## Bacillus subtilis ypsC – Putative RNA methyltransferase YpsC

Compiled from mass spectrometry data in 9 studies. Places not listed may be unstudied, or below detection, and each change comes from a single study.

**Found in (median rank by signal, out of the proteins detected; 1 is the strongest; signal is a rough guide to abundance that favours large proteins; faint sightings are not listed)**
• cultured cells  rank 570 of 1700 (6 studies, 450 to 840)
• pellicle biofilm  rank 770 of 2500 (1 study)
• spores  rank 630 of 1300 (1 study)

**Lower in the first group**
• subtilin-induced IsaA production (2 h) vs non-induced — cytosolic fraction of Bacillus subtilis 168 carrying pRAG3::isaA grown in LB medium — quantified only in non-induced (n=3)
• subtilin-induced IsaA production (2 h) vs non-induced — crude membrane fraction of Bacillus subtilis 168 carrying pRAG3::isaA grown in LB medium — quantified only in non-induced (n=3)
• 3% ethanol (60 min) vs untreated — Bacillus subtilis PY79 wild-type cells — 1.9x (n=3)
• 3% ethanol (60 min) vs untreated, in stressosome deletion strain — Bacillus subtilis PY79 cells with clean deletion of rsbRA-rsbS and all other stressosome components — 1.9x (n=3)
• 3% ethanol (60 min) vs untreated, in rsbRA/rsbS stop-codon strain — Bacillus subtilis PY79 cells with stop codons in rsbRA and rsbS and deletion of other stressosome components — 1.8x (n=3)
• transition phase vs late exponential phase, wild type — Bacillus subtilis 168 cells grown in LB — 1.6x (n=4)
• transition phase vs late exponential phase, ymcA deletion — Bacillus subtilis 168 cells grown in LB — 1.6x (n=4)